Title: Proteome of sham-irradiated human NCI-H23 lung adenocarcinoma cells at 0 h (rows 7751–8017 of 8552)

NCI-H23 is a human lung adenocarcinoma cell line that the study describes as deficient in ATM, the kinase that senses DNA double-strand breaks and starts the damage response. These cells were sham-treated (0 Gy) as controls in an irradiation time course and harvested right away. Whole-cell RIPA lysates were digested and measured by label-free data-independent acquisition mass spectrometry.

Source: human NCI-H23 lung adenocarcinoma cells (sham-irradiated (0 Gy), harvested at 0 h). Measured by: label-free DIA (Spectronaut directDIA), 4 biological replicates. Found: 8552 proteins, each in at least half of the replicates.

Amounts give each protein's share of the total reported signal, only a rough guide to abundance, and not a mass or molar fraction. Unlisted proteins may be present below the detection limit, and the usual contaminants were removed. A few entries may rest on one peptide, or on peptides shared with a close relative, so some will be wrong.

G protein-coupled receptor kinase 3 (GRK3): 1.8 ppm; PHD finger protein 19 (PHF19): 1.8 ppm; Zinc finger protein 629 (ZNF629): 1.8 ppm; Kelch domain-containing protein 3 (KLHDC3): 1.8 ppm; Protein phosphatase 1 regulatory subunit 14A (PPP1R14A): 1.8 ppm; Phosphatidylinositol 4,5-bisphosphate 3-kinase catalytic subunit beta isoform (PIK3CB): 1.8 ppm; Kremen protein 2 (KREMEN2): 1.8 ppm; Helicase ARIP4 (RAD54L2): 1.8 ppm; Zinc finger protein 76 (ZNF76): 1.8 ppm; Transcription factor Dp-2 (TFDP2): 1.8 ppm; Serpin B9 (SERPINB9): 1.8 ppm.
Biotinidase (BTD): 1.8 ppm; Membrane-bound transcription factor site-1 protease (MBTPS1): 1.8 ppm; Collagen alpha-1(III) chain (COL3A1): 1.8 ppm; Coiled-coil domain-containing protein 167 (CCDC167): 1.8 ppm; PAK4-inhibitor INKA2 (INKA2): 1.8 ppm; Activity-dependent neuroprotector homeobox protein 2 (ADNP2): 1.8 ppm; Centriole and centriolar satellite protein OFD1 (OFD1): 1.8 ppm; RANBP2-like and GRIP domain-containing protein 1 (RGPD1/RGPD2): 1.8 ppm; Ultra-long-chain fatty acid omega-hydroxylase (CYP4F22): 1.8 ppm; H(+)/Cl(-) exchange transporter 5 (CLCN5): 1.8 ppm; Nuclear factor of activated T-cells, cytoplasmic 3 (NFATC3): 1.8 ppm.
Midkine (MDK): 1.8 ppm; Unconventional myosin-X (MYO10): 1.8 ppm; Melatonin-related receptor (GPR50): 1.8 ppm; Leukemia inhibitory factor (LIF): 1.8 ppm; Refilin-B (RFLNB): 1.8 ppm; HEAT repeat-containing protein 5A (HEATR5A): 1.8 ppm; WD repeat domain phosphoinositide-interacting protein 1 (WIPI1): 1.8 ppm; Probable E3 ubiquitin-protein ligase HECTD2 (HECTD2): 1.8 ppm; Tigger transposable element-derived protein 1 (TIGD1): 1.8 ppm; Myotubularin-related protein 5 (SBF1): 1.8 ppm; Poly(U)-binding-splicing factor PUF60 (PUF60): 1.8 ppm.
BICD family-like cargo adapter 2 (BICDL2): 1.8 ppm; MyoD family inhibitor domain-containing protein (MDFIC): 1.8 ppm; (Lyso)-N-acylphosphatidylethanolamine lipase (ABHD4): 1.7 ppm; Sialidase-3 (NEU3): 1.7 ppm; Calcium voltage-gated channel auxiliary subunit beta 4 (CACNB4): 1.7 ppm; Intraflagellar transport protein 140 homolog (IFT140): 1.7 ppm; Uncharacterized protein NKAPD1 (NKAPD1): 1.7 ppm; Transcriptional adapter 1 (TADA1): 1.7 ppm; Trafficking protein particle complex subunit 2 (TRAPPC2/TRAPPC2B): 1.7 ppm; Carbamoyl-phosphate synthase [ammonia], mitochondrial (CPS1): 1.7 ppm; Protein Jumonji (JARID2): 1.7 ppm.
Sterile alpha motif domain-containing protein 9 (SAMD9): 1.7 ppm; Trafficking protein particle complex subunit 14 (TRAPPC14): 1.7 ppm; Single-stranded DNA-binding protein 4 (SSBP4): 1.7 ppm; Lipoprotein lipase (LPL): 1.7 ppm; Galactokinase 2 (GALK2): 1.7 ppm; Fibroleukin (FGL2): 1.7 ppm; Phosphatidylinositol 3,4,5-trisphosphate-dependent Rac exchanger 1 protein (PREX1): 1.7 ppm; Nuclear receptor subfamily 4immunitygroup A member 1 (NR4A1): 1.7 ppm; Coiled-coil domain-containing protein 14 (CCDC14): 1.7 ppm; Probable ubiquitin carboxyl-terminal hydrolase MINDY-4 (MINDY4): 1.7 ppm; Mitochondrial uncoupling protein 4 (SLC25A27): 1.7 ppm.
Protocadherin Fat 4 (FAT4): 1.7 ppm; Tubulin polyglutamylase TTLL5 (TTLL5): 1.7 ppm; RE1-silencing transcription factor (REST): 1.7 ppm; PHD finger protein 12 (PHF12): 1.7 ppm; Transmembrane and coiled-coil domain protein 3 (TMCC3): 1.7 ppm; Ski oncogene (SKI): 1.7 ppm; Sarcalumenin (SRL): 1.7 ppm; Dedicator of cytokinesis protein 11 (DOCK11): 1.7 ppm; Megakaryocyte-associated tyrosine-protein kinase (MATK): 1.7 ppm; Caspase activity and apoptosis inhibitor 1 (CAAP1): 1.7 ppm; Caspase-4 (CASP4): 1.7 ppm.
Multidrug and toxin extrusion protein 1 (SLC47A1): 1.7 ppm; Sperm-associated antigen 1 (SPAG1): 1.7 ppm; Protein FAM171A2 (FAM171A2): 1.7 ppm; Myoneurin (MYNN): 1.7 ppm; Galectin-3-binding protein (LGALS3BP): 1.7 ppm; Zinc finger protein 592 (ZNF592): 1.7 ppm; Zinc finger and BTB domain-containing protein 40 (ZBTB40): 1.7 ppm; Equilibrative nucleoside transporter 2 (SLC29A2): 1.7 ppm; BAG family molecular chaperone regulator 4 (BAG4): 1.7 ppm; Programmed cell death protein 4 (PDCD4): 1.7 ppm; Thrombospondin type-1 domain-containing protein 4 (THSD4): 1.7 ppm.
Mitochondrial amidoxime-reducing component 1 (MTARC1): 1.7 ppm; Ectonucleoside triphosphate diphosphohydrolase 7 (ENTPD7): 1.7 ppm; PR domain zinc finger protein 4 (PRDM4): 1.7 ppm; Polycomb group protein ASXL1 (ASXL1): 1.7 ppm; Slit homolog 3 protein (SLIT3): 1.7 ppm; CD82 antigen (CD82): 1.7 ppm; Zinc finger protein OZF (ZNF146): 1.7 ppm; H(+)/Cl(-) exchange transporter 6 (CLCN6): 1.6 ppm; F-box only protein 38 (FBXO38): 1.6 ppm; Kinesin-like protein KIF6 (KIF6): 1.6 ppm; Zinc finger protein 770 (ZNF770): 1.6 ppm.
Transcription initiation factor TFIID subunit 3 (TAF3): 1.6 ppm; Calpain-15 (CAPN15): 1.6 ppm; TBC1 domain family member 9 (TBC1D9): 1.6 ppm; Prolyl 3-hydroxylase OGFOD1 (OGFOD1): 1.6 ppm; Calcium and integrin-binding protein 1 (CIB1): 1.6 ppm; EMILIN-1 (EMILIN1): 1.6 ppm; Hepatocyte growth factor-like protein (MST1): 1.6 ppm; Biogenesis of lysosome-related organelles complex 1 subunit 6 (BLOC1S6): 1.6 ppm; Zinc finger SWIM domain-containing protein 8 (ZSWIM8): 1.6 ppm; Uncharacterized protein C1orf50 (C1orf50): 1.6 ppm; Homeodomain-interacting protein kinase 1 (HIPK1): 1.6 ppm.
Protein FAM219A (FAM219A): 1.6 ppm; Winged helix repair factor 1 (WHR1): 1.6 ppm; Gem-associated protein 8 (GEMIN8): 1.6 ppm; Arf-GAP with Rho-GAP domain, ANK repeat and PH domain-containing protein 3 (ARAP3): 1.6 ppm; NXPE family member 3 (NXPE3): 1.6 ppm; Histone-lysine N-methyltransferase SETMAR (SETMAR): 1.6 ppm; Cyclin-T2 (CCNT2): 1.6 ppm; Rho GTPase-activating protein 21 (ARHGAP21): 1.6 ppm; RNA-binding protein MEX3A (MEX3A): 1.6 ppm; Tetratricopeptide repeat domain 8 (TTC8): 1.6 ppm; Cell cycle exit and neuronal differentiation protein 1 (CEND1): 1.6 ppm.
TBC1 domain family member 9B (TBC1D9B): 1.6 ppm; Tumor necrosis factor receptor superfamily member 21 (TNFRSF21): 1.6 ppm; FIGNL1-interacting regulator of recombination and mitosis (FIRRM): 1.6 ppm; Protein tweety homolog 2 (TTYH2): 1.6 ppm; Uridine diphosphate glucose pyrophosphatase NUDT14 (NUDT14): 1.6 ppm; Activin receptor type-2A (ACVR2A): 1.6 ppm; Cyclin-L2 (CCNL2): 1.6 ppm; Sorting nexin-18 (SNX18): 1.6 ppm; Cartilage oligomeric matrix protein (COMP): 1.6 ppm; Tumor suppressor ARF (CDKN2A): 1.6 ppm; Peroxisomal coenzyme A diphosphatase NUDT7 (NUDT7): 1.6 ppm.
Uncharacterized protein KIAA1671 (KIAA1671): 1.6 ppm; Coiled-coil domain-containing protein 146 (CCDC146): 1.6 ppm; Protein Smaug homolog 1 (SAMD4A): 1.6 ppm; Phosphatidylinositol N-acetylglucosaminyltransferase subunit A (PIGA): 1.6 ppm; Myosin light chain kinase, smooth muscle (MYLK): 1.6 ppm; Mitotic-spindle organizing protein 2A (MZT2A): 1.6 ppm; Glutathione S-transferase C-terminal domain-containing protein (GSTCD): 1.6 ppm; Fibrocystin-L (PKHD1L1): 1.6 ppm; DmX-like protein 1 (DMXL1): 1.6 ppm; E3 ubiquitin-protein ligase MARCHF7 (MARCHF7): 1.6 ppm; G1/S-specific cyclin-E1 (CCNE1): 1.6 ppm.
HLA class I histocompatibility antigen, alpha chain E (HLA-E): 1.6 ppm; Sharpin (SHARPIN): 1.6 ppm; Anaphase-promoting complex subunit 11 (ANAPC11): 1.5 ppm; Zinc finger ZZ-type and EF-hand domain-containing protein 1 (ZZEF1): 1.5 ppm; Sphingosine kinase 2 (SPHK2): 1.5 ppm; Zinc finger protein 689 (ZNF689): 1.5 ppm; Fas-binding factor 1 (FBF1): 1.5 ppm; SAM and SH3 domain-containing protein 1 (SASH1): 1.5 ppm; Embryonic growth/differentiation factor 1 (GDF1): 1.5 ppm; Zinc finger protein 507 (ZNF507): 1.5 ppm; Carbonyl reductase [NADPH] 3 (CBR3): 1.5 ppm.
La ribonucleoprotein 1B (LARP1B): 1.5 ppm; Receptor-interacting serine/threonine-protein kinase 4 (RIPK4): 1.5 ppm; Bifunctional methylenetetrahydrofolate dehydrogenase/cyclohydrolase 2, mitochondrial (MTHFD2L): 1.5 ppm; Period circadian protein homolog 1 (PER1): 1.5 ppm; Run domain Beclin-1-interacting and cysteine-rich domain-containing protein (RUBCN): 1.5 ppm; HSPB1-associated protein 1 (HSPBAP1): 1.5 ppm; GPI alpha-1,4-mannosyltransferase I, catalytic subunit (PIGM): 1.5 ppm; Ubiquitin-like modifier-activating enzyme 7 (UBA7): 1.5 ppm; Dedicator of cytokinesis protein 2 (DOCK2): 1.5 ppm; Secernin-3 (SCRN3): 1.5 ppm; Zinc finger and BTB domain-containing protein 14 (ZBTB14): 1.5 ppm.
Potassium channel tetramerization domain containing 7 (KCTD7): 1.5 ppm; Rho guanine nucleotide exchange factor 17 (ARHGEF17): 1.5 ppm; MAP kinase-activating death domain protein (MADD): 1.5 ppm; Zinc finger protein 771 (ZNF771): 1.5 ppm; Ubiquitin thioesterase OTU1 (YOD1): 1.5 ppm; Formin-1 (FMN1): 1.5 ppm; Neurofascin (NFASC): 1.5 ppm; Ankyrin repeat and SOCS box protein 9 (ASB9): 1.5 ppm; tRNA (cytosine(38)-C(5))-methyltransferase (TRDMT1): 1.5 ppm; Malignant fibrous histiocytoma-amplified sequence 1 (MFHAS1): 1.5 ppm; Rhomboid domain-containing protein 3 (RHBDD3): 1.5 ppm.
BCL2/adenovirus E1B 19 kDa protein-interacting protein 3-like (BNIP3L): 1.5 ppm; Mannosyl-oligosaccharide 1,2-alpha-mannosidase IA (MAN1A1): 1.5 ppm; GATA zinc finger domain-containing protein 1 (GATAD1): 1.5 ppm; Neurobeachin-like protein 2 (NBEAL2): 1.5 ppm; Zinc finger protein 655 (ZNF655): 1.5 ppm; Proteasome subunit beta type-10 (PSMB10): 1.5 ppm; Proton-associated sugar transporter A (SLC45A1): 1.5 ppm; Epidermal growth factor receptor kinase substrate 8 (EPS8): 1.5 ppm; Gasdermin-D (GSDMD): 1.5 ppm; Protein NipSnap homolog 3A (NIPSNAP3A): 1.4 ppm; E3 SUMO-protein ligase KIAA1586 (KIAA1586): 1.4 ppm.
Proline and serine-rich protein 2 (PROSER2): 1.4 ppm; Bromodomain-containing protein 1 (BRD1): 1.4 ppm; F-box/LRR-repeat protein 15 (FBXL15): 1.4 ppm; Actin-binding LIM protein 3 (ABLIM3): 1.4 ppm; Structure-specific endonuclease subunit MUS81 (MUS81): 1.4 ppm; Protein RUFY3 (RUFY3): 1.4 ppm; Centrosomal protein of 170 kDa protein B (CEP170B): 1.4 ppm; Kelch domain-containing protein 4 (KLHDC4): 1.4 ppm; Cytosolic arginine sensor for mTORC1 subunit 1 (CASTOR1): 1.4 ppm; Palmitoyltransferase ZDHHC2 (ZDHHC2): 1.4 ppm; Zinc finger BED domain-containing protein 5 (ZBED5): 1.4 ppm.
Small integral membrane protein 15 (SMIM15): 1.4 ppm; Myosin-13 (MYH13): 1.4 ppm; Tetratricopeptide repeat protein 38 (TTC38): 1.4 ppm; Phosphatidylcholine:ceramide cholinephosphotransferase 1 (SGMS1): 1.4 ppm; Matrix metalloproteinase-14 (MMP14): 1.4 ppm; Voltage-dependent L-type calcium channel subunit beta-3 (CACNB3): 1.4 ppm; Zinc finger protein 131 (ZNF131): 1.4 ppm; Zinc finger FYVE domain-containing protein 9 (ZFYVE9): 1.4 ppm; RNA-binding protein 41 (RBM41): 1.4 ppm; Protein deacetylase HDAC6 (HDAC6): 1.4 ppm; Sorting nexin-29 (SNX29): 1.4 ppm.
Ubiquitin carboxyl-terminal hydrolase 42 (USP42): 1.4 ppm; Polyadenylate-binding protein 1-like (PABPC1L): 1.4 ppm; DNA-binding protein RFX2 (RFX2): 1.4 ppm; WD and tetratricopeptide repeats protein 1 (WDTC1): 1.4 ppm; Diphosphoinositol polyphosphate phosphohydrolase 3-alpha (NUDT10/NUDT11): 1.4 ppm; Alpha-2C adrenergic receptor (ADRA2C): 1.4 ppm; Multivesicular body subunit 12B (MVB12B): 1.4 ppm; N-chimaerin (CHN1): 1.4 ppm; Fanconi anemia group A protein (FANCA): 1.4 ppm; Bromodomain-containing protein 9 (BRD9): 1.4 ppm; Protein phosphatase 1 regulatory subunit 15B (PPP1R15B): 1.4 ppm.
Coiled-coil-helix-coiled-coil-helix domain-containing protein 7 (CHCHD7): 1.4 ppm; N-lysine methyltransferase SMYD2 (SMYD2): 1.4 ppm; Transgelin (TAGLN): 1.4 ppm; Intraflagellar transport protein 172 homolog (IFT172): 1.4 ppm; Uncharacterized aarF domain-containing protein kinase 5 (ADCK5): 1.4 ppm; Ubiquitin carboxyl-terminal hydrolase 28 (USP28): 1.4 ppm; Methyltransferase-like 26 (METTL26): 1.4 ppm; Cystatin-S (CST4): 1.4 ppm; Solute carrier family 35 member E2B (SLC35E2B): 1.4 ppm; Sorting nexin-21 (SNX21): 1.4 ppm; Coiled-coil domain-containing protein R3HCC1L (R3HCC1L): 1.4 ppm.
Protein FAM110B (FAM110B): 1.4 ppm; Zinc finger protein 580 (ZNF580): 1.3 ppm; OTU domain-containing protein 5 (OTUD5): 1.3 ppm; AP-4 complex accessory subunit RUSC2 (RUSC2): 1.3 ppm; EKC/KEOPS complex subunit GON7 (GON7): 1.3 ppm; Ankyrin repeat domain-containing protein 54 (ANKRD54): 1.3 ppm; Regulator of telomere elongation helicase 1 (RTEL1): 1.3 ppm; Protein Jade-1 (JADE1): 1.3 ppm; Mitogen-activated protein kinase kinase kinase 1 (MAP3K1): 1.3 ppm; Lysophosphatidic acid receptor 2 (LPAR2): 1.3 ppm; Zinc finger protein 407 (ZNF407): 1.3 ppm.
Rho guanine nucleotide exchange factor 26 (ARHGEF26): 1.3 ppm; Laminin subunit alpha-1 (LAMA1): 1.3 ppm; Bifunctional apoptosis regulator (BFAR): 1.3 ppm; Collagen alpha-1(IV) chain (COL4A1): 1.3 ppm; E3 ubiquitin-protein ligase RNF216 (RNF216): 1.3 ppm; Growth arrest-specific protein 6 (GAS6): 1.3 ppm; Septin-5 (SEPTIN5): 1.3 ppm; Acyl-coenzyme A thioesterase 11 (ACOT11): 1.3 ppm; Spondin-1 (SPON1): 1.3 ppm; Ankyrin repeat and IBR domain-containing protein 1 (ANKIB1): 1.3 ppm; Nestin (NES): 1.3 ppm.
Nuclear receptor coactivator 2 (NCOA2): 1.3 ppm; HHIP-like protein 2 (HHIPL2): 1.3 ppm; Interferon regulatory factor 5 (IRF5): 1.3 ppm; Radial spoke head 10 homolog B2 (RSPH10B2/RSPH10B): 1.3 ppm; Neutrophil cytosol factor 2 (NCF2): 1.3 ppm; Fanconi anemia core complex-associated protein 100 (FAAP100): 1.3 ppm; F-box only protein 46 (FBXO46): 1.3 ppm; Organic cation/carnitine transporter 2 (SLC22A5): 1.3 ppm; Kelch repeat and BTB domain-containing protein 4 (KBTBD4): 1.3 ppm; Protein Daple (CCDC88C): 1.3 ppm; ADAM metallopeptidase with thrombospondin type 1 motif 1 (ADAMTS1): 1.3 ppm.
DNA fragmentation factor subunit beta (DFFB): 1.3 ppm; Myozenin-2 (MYOZ2): 1.3 ppm; Leukocyte elastase inhibitor (SERPINB1): 1.3 ppm; Coiled-coil domain-containing protein 85B (CCDC85B): 1.3 ppm; Zinc finger MYND domain-containing protein 11 (ZMYND11): 1.3 ppm; Phosphorylase b kinase regulatory subunit beta (PHKB): 1.3 ppm; Synaptic plasticity regulator PANTS (C22orf39): 1.3 ppm; Coiled-coil domain-containing protein 18 (CCDC18): 1.3 ppm; Protein arginine N-methyltransferase 7 (PRMT7): 1.3 ppm; N-alpha-acetyltransferase 40 (NAA40): 1.3 ppm; Cytoplasmic dynein 2 intermediate chain 1 (DYNC2I1): 1.3 ppm.
E3 ubiquitin-protein ligase DTX3L (DTX3L): 1.3 ppm; Discoidin, CUB and LCCL domain-containing protein 1 (DCBLD1): 1.3 ppm; N-acetylglucosamine-6-phosphate deacetylase (AMDHD2): 1.3 ppm.